3-Coumaric acid

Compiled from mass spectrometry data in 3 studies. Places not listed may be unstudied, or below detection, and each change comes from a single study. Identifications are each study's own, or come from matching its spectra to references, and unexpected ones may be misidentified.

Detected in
urine (Homo sapiens)	1 study
blood serum (Mus musculus)	1 study
colon (Mus musculus)	1 study

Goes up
metronidazole vs untreated, in serum of C57BL/6J mice bearing orthotopic PDAC tumors: 3.6x (n=5)